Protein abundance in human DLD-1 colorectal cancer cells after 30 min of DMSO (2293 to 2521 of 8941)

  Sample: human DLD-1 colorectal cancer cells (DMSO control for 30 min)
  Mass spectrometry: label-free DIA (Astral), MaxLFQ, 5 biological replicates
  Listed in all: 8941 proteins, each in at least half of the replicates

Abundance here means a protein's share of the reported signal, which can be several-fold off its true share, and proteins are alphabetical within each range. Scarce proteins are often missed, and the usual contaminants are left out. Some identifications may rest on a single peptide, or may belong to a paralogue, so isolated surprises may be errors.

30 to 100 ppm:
gene	protein_id	name
AASDHPPT	Q9NRN7	L-aminoadipate-semialdehyde dehydrogenase-phosphopantetheinyl transferase
ABI1	Q8IZP0	Abl interactor 1
ACADSB	P45954	Short/branched chain specific acyl-CoA dehydrogenase, mitochondrial
ACOT1	Q86TX2	Acyl-coenzyme A thioesterase 1
ACOT9	Q9Y305	Acyl-coenzyme A thioesterase 9, mitochondrial
ACSL1	P33121	Long-chain-fatty-acid--CoA ligase 1
ACSS2	Q9NR19	Acetyl-coenzyme A synthetase, cytoplasmic
ACYP1	P07311	Acylphosphatase-1
ADD3	Q9UEY8	Gamma-adducin
ADPRS	Q9NX46	ADP-ribosylhydrolase ARH3
AGTRAP	Q6RW13	Type-1 angiotensin II receptor-associated protein
ALDH1L1	O75891	Cytosolic 10-formyltetrahydrofolate dehydrogenase
APOBEC3C	Q9NRW3	DNA dC->dU-editing enzyme APOBEC-3C
ARFGAP1	Q8N6T3	ADP-ribosylation factor GTPase-activating protein 1
ATP2B1	P20020	Plasma membrane calcium-transporting ATPase 1
ATP6V0D1	P61421	V-type proton ATPase subunit d 1
ATPAF2	Q8N5M1	ATP synthase mitochondrial F1 complex assembly factor 2
BCAM	P50895	Basal cell adhesion molecule
BCKDHB	P21953	2-oxoisovalerate dehydrogenase subunit beta, mitochondrial
C11orf98	E9PRG8	Uncharacterized protein C11orf98
CA2	P00918	Carbonic anhydrase 2
CASK	O14936	Peripheral plasma membrane protein CASK
CASP6	P55212	Caspase-6
CBFB	Q13951	Core-binding factor subunit beta
CCDC137	Q6PK04	Coiled-coil domain-containing protein 137
CD2BP2	O95400	CD2 antigen cytoplasmic tail-binding protein 2
CD46	P15529	Membrane cofactor protein
CDK13	Q14004	Cyclin-dependent kinase 13
CDK9	P50750	Cyclin-dependent kinase 9
CFDP1	Q9UEE9	Craniofacial development protein 1
CPSF3	Q9UKF6	Cleavage and polyadenylation specificity factor subunit 3
CPT2	P23786	Carnitine O-palmitoyltransferase 2, mitochondrial
CPVL	Q9H3G5	Probable serine carboxypeptidase CPVL
CREB1	P16220	Cyclic AMP-responsive element-binding protein 1
CSTF1	Q05048	Cleavage stimulation factor subunit 1
CUL1	Q13616	Cullin-1
CUL2	Q13617	Cullin-2
CWC27	Q6UX04	Spliceosome-associated protein CWC27 homolog
CWF19L1	Q69YN2	CWF19-like protein 1
DCP1A	Q9NPI6	mRNA-decapping enzyme 1A
DIMT1	Q9UNQ2	Dimethyladenosine transferase
DMAC1	Q96GE9	Distal membrane-arm assembly complex protein 1
DNAJC11	Q9NVH1	DnaJ homolog subfamily C member 11
DNAJC5	Q9H3Z4	DnaJ homolog subfamily C member 5
DPF2	Q92785	Zinc finger protein ubi-d4
DR1	Q01658	Protein Dr1
DRAP1	Q14919	Dr1-associated corepressor
EEA1	Q15075	Early endosome antigen 1
EHD4	Q9H223	EH domain-containing protein 4
EIF2B4	Q9UI10	Translation initiation factor eIF2B subunit delta
EIF4EBP1	Q13541	Eukaryotic translation initiation factor 4E-binding protein 1
ELP1	O95163	Elongator complex protein 1
ELP3	Q9H9T3	Elongator complex protein 3
FAHD2A	Q96GK7	Oxaloacetate tautomerase FAHD2A, mitochondrial
FBLN1	P23142	Fibulin-1
FLNC	Q14315	Filamin-C
FXR2	P51116	RNA-binding protein FXR2
GABARAPL2	P60520	Gamma-aminobutyric acid receptor-associated protein-like 2
GADD45GIP1	Q8TAE8	Large ribosomal subunit protein mL64
GBA1	P04062	Lysosomal acid glucosylceramidase
GDPD3	Q7L5L3	Lysophospholipase D GDPD3
GFUS	Q13630	GDP-L-fucose synthase
GIGYF2	Q6Y7W6	GRB10-interacting GYF protein 2
GIPC1	O14908	PDZ domain-containing protein GIPC1
GNA13	Q14344	Guanine nucleotide-binding protein subunit alpha-13
GNG5	P63218	Guanine nucleotide-binding protein G(I)/G(S)/G(O) subunit gamma-5
GNL3L	Q9NVN8	Guanine nucleotide-binding protein-like 3-like protein
GOLM1	Q8NBJ4	Golgi membrane protein 1
GPC1	P35052	Glypican-1
GPKOW	Q92917	G-patch domain and KOW motifs-containing protein
HGH1	Q9BTY7	Protein HGH1 homolog
HIP1	O00291	Huntingtin-interacting protein 1
HK2	P52789	Hexokinase-2
HMGCL	P35914	Hydroxymethylglutaryl-CoA lyase, mitochondrial
HPCAL1	P37235	Hippocalcin-like protein 1
HPF1	Q9NWY4	Histone PARylation factor 1
HSPA13	P48723	Heat shock 70 kDa protein 13
IAH1	Q2TAA2	Isoamyl acetate-hydrolyzing esterase 1 homolog
ILK	Q13418	Scaffold protein ILK
INTS3	Q68E01	Integrator complex subunit 3
IPO8	O15397	Importin-8
ISY1	Q9ULR0	Pre-mRNA-splicing factor ISY1 homolog
ITPR3	Q14573	Inositol 1,4,5-trisphosphate-gated calcium channel ITPR3
JMJD6	Q6NYC1	Bifunctional arginine demethylase and lysyl-hydroxylase JMJD6
KRR1	Q13601	KRR1 small subunit processome component homolog
LGALS8	O00214	Galectin-8
LRRC1	Q9BTT6	Leucine-rich repeat-containing protein 1
LSG1	Q9H089	Large subunit GTPase 1 homolog
LYRM7	Q5U5X0	Complex III assembly factor LYRM7
LZIC	Q8WZA0	Protein LZIC
MAPK14	Q16539	Mitogen-activated protein kinase 14
MAPKAPK3	Q16644	MAP kinase-activated protein kinase 3
MAPKAPK5	Q8IW41	MAP kinase-activated protein kinase 5
MAPRE2	Q15555	Microtubule-associated protein RP/EB family member 2
MEAK7	Q6P9B6	MTOR-associated protein MEAK7
MED4	Q9NPJ6	Mediator of RNA polymerase II transcription subunit 4
METTL26	Q96S19	Methyltransferase-like 26
MFAP1	P55081	Microfibrillar-associated protein 1
MRE11	P49959	Double-strand break repair protein MRE11
MRPL14	Q6P1L8	Large ribosomal subunit protein uL14m
MRPL15	Q9P015	Large ribosomal subunit protein uL15m
MRPL49	Q13405	Large ribosomal subunit protein mL49
MRPS16	Q9Y3D3	Small ribosomal subunit protein bS16m
MRPS18B	Q9Y676	Small ribosomal subunit protein mS40
MRPS23	Q9Y3D9	Small ribosomal subunit protein mS23
MRPS30	Q9NP92	Large ribosomal subunit protein mL65
MRPS34	P82930	Small ribosomal subunit protein mS34
MRPS35	P82673	Small ribosomal subunit protein mS35
MT-ATP8	P03928	ATP synthase F(0) complex subunit 8
MTG1	Q9BT17	Mitochondrial ribosome-associated GTPase 1
MTPAP	Q9NVV4	Poly(A) RNA polymerase, mitochondrial
MTX2	O75431	Metaxin-2
NCEH1	Q6PIU2	Neutral cholesterol ester hydrolase 1
NDUFB4	O95168	NADH dehydrogenase [ubiquinone] 1 beta subcomplex subunit 4
NDUFB9	Q9Y6M9	NADH dehydrogenase [ubiquinone] 1 beta subcomplex subunit 9
NDUFS5	O43920	NADH dehydrogenase [ubiquinone] iron-sulfur protein 5
NECTIN2	Q92692	Nectin-2
NMD3	Q96D46	60S ribosomal export protein NMD3
NOC4L	Q9BVI4	Nucleolar complex protein 4 homolog
NOP10	Q9NPE3	H/ACA ribonucleoprotein complex subunit 3
NPLOC4	Q8TAT6	Nuclear protein localization protein 4 homolog
NT5C2	P49902	Cytosolic purine 5'-nucleotidase
NT5C3A	Q9H0P0	Cytosolic 5'-nucleotidase 3A
NUDT15	Q9NV35	Nucleotide triphosphate diphosphatase NUDT15
NUP153	P49790	Nuclear pore complex protein Nup153
NUP205	Q92621	Nuclear pore complex protein Nup205
NUP214	P35658	Nuclear pore complex protein Nup214
NUP37	Q8NFH4	Nucleoporin Nup37
NXF1	Q9UBU9	Nuclear RNA export factor 1
OSBPL8	Q9BZF1	Oxysterol-binding protein-related protein 8
P3H1	Q32P28	Prolyl 3-hydroxylase 1
PARD3	Q8TEW0	Partitioning defective 3 homolog
PATL1	Q86TB9	Protein PAT1 homolog 1
PCID2	Q5JVF3	PCI domain-containing protein 2
PDCD2L	Q9BRP1	Programmed cell death protein 2-like
PDLIM7	Q9NR12	PDZ and LIM domain protein 7
PDS5B	Q9NTI5	Sister chromatid cohesion protein PDS5 homolog B
PFN3	P60673	Profilin-3
PGK2	P07205	Phosphoglycerate kinase 2
PIP4K2C	Q8TBX8	Phosphatidylinositol 5-phosphate 4-kinase type-2 gamma
PKP3	Q9Y446	Plakophilin-3
PLAA	Q9Y263	Phospholipase A-2-activating protein
PMVK	Q15126	Phosphomevalonate kinase
POLR1G	O15446	DNA-directed RNA polymerase I subunit RPA34
POLR2C	P19387	DNA-directed RNA polymerase II subunit RPB3
POLR2E	P19388	DNA-directed RNA polymerases I, II, and III subunit RPABC1
POMP	Q9Y244	Proteasome maturation protein
PPFIBP1	Q86W92	Liprin-beta-1
PPIH	O43447	Peptidyl-prolyl cis-trans isomerase H
PPIL4	Q8WUA2	Peptidyl-prolyl cis-trans isomerase-like 4
PPP1R8	Q12972	Nuclear inhibitor of protein phosphatase 1
PPP3R1	P63098	Calcineurin subunit B type 1
PRCC	Q92733	Proline-rich protein PRCC
PRKACA	P17612	cAMP-dependent protein kinase catalytic subunit alpha
PRP4K	Q13523	Serine/threonine-protein kinase PRP4 homolog
PRPF3	O43395	U4/U6 small nuclear ribonucleoprotein Prp3
PRPSAP1	Q14558	Phosphoribosyl pyrophosphate synthase-associated protein 1
PSME3IP1	Q9GZU8	PSME3-interacting protein
PSMG3	Q9BT73	Proteasome assembly chaperone 3
PTK6	Q13882	Protein-tyrosine kinase 6
PTPN23	Q9H3S7	Tyrosine-protein phosphatase non-receptor type 23
QDPR	P09417	Dihydropteridine reductase
QRICH1	Q2TAL8	Transcriptional regulator QRICH1
QTRT2	Q9H974	Queuine tRNA-ribosyltransferase accessory subunit 2
RAB35	Q15286	Ras-related protein Rab-35
RAB3GAP1	Q15042	Rab3 GTPase-activating protein catalytic subunit
RAB9A	P51151	Ras-related protein Rab-9A
RAD21	O60216	Double-strand-break repair protein rad21 homolog
RAD23A	P54725	UV excision repair protein RAD23 homolog A
RBM15	Q96T37	RNA-binding protein 15
RBM28	Q9NW13	RNA-binding protein 28
RBX1	P62877	E3 ubiquitin-protein ligase RBX1
RGS10	O43665	Regulator of G-protein signaling 10
RPP30	P78346	Ribonuclease P protein subunit p30
RRP7A	Q9Y3A4	Ribosomal RNA-processing protein 7 homolog A
RTF1	Q92541	RNA polymerase-associated protein RTF1 homolog
RTF2	Q9BY42	Replication termination factor 2
SACM1L	Q9NTJ5	Phosphatidylinositol-3-phosphatase SAC1
SAMHD1	Q9Y3Z3	Deoxynucleoside triphosphate triphosphohydrolase SAMHD1
SARG	Q9BW04	Specifically androgen-regulated gene protein
SDF2	Q99470	Stromal cell-derived factor 2
SEH1L	Q96EE3	Nucleoporin SEH1
SERPINF1	P36955	Pigment epithelium-derived factor
SMAD3	P84022	Mothers against decapentaplegic homolog 3
SRP19	P09132	Signal recognition particle 19 kDa protein
STAM2	O75886	Signal transducing adapter molecule 2
STX3	Q13277	Syntaxin-3
STX4	Q12846	Syntaxin-4
STXBP1	P61764	Syntaxin-binding protein 1
SUN2	Q9UH99	SUN domain-containing protein 2
SYMPK	Q92797	Symplekin
TAP2	Q03519	Antigen peptide transporter 2
TAX1BP3	O14907	Tax1-binding protein 3
TBCE	Q15813	Tubulin-specific chaperone E
TGIF1	Q15583	Homeobox protein TGIF1
THEM6	Q8WUY1	Protein THEM6
THNSL1	Q8IYQ7	Threonine synthase-like 1
TMEM165	Q9HC07	Putative divalent cation/proton antiporter TMEM165
TMEM214	Q6NUQ4	Transmembrane protein 214
TMF1	P82094	TATA element modulatory factor
TMX3	Q96JJ7	Protein disulfide-isomerase TMX3
TNPO3	Q9Y5L0	Transportin-3
TOLLIP	Q9H0E2	Toll-interacting protein
TOP2B	Q02880	DNA topoisomerase 2-beta
TOR1A	O14656	Torsin-1A
TP53RK	Q96S44	EKC/KEOPS complex subunit TP53RK
TRIP6	Q15654	Thyroid receptor-interacting protein 6
TSPAN3	O60637	Tetraspanin-3
TTC4	O95801	Tetratricopeptide repeat protein 4
TXNL4A	P83876	Thioredoxin-like protein 4A
UBE2O	Q9C0C9	(E3-independent) E2 ubiquitin-conjugating enzyme
UBE2S	Q16763	Ubiquitin-conjugating enzyme E2 S
UBQLN4	Q9NRR5	Ubiquilin-4
UNC13D	Q70J99	Protein unc-13 homolog D
USP15	Q9Y4E8	Ubiquitin carboxyl-terminal hydrolase 15
USP9X	Q93008	Ubiquitin carboxyl-terminal hydrolase 9X
UTP14A	Q9BVJ6	U3 small nucleolar RNA-associated protein 14 homolog A
UTP18	Q9Y5J1	U3 small nucleolar RNA-associated protein 18 homolog
UTP3	Q9NQZ2	Something about silencing protein 10
UTP6	Q9NYH9	U3 small nucleolar RNA-associated protein 6 homolog
VAMP3	Q15836	Vesicle-associated membrane protein 3
VMA21	Q3ZAQ7	Vacuolar ATPase assembly integral membrane protein VMA21
VPS28	Q9UK41	Vacuolar protein sorting-associated protein 28 homolog
VRK1	Q99986	Serine/threonine-protein kinase VRK1
VWA8	A3KMH1	von Willebrand factor A domain-containing protein 8
WBP11	Q9Y2W2	WW domain-binding protein 11
XPOT	O43592	Exportin-T
YKT6	O15498	Synaptobrevin homolog YKT6
ZFPL1	O95159	Zinc finger protein-like 1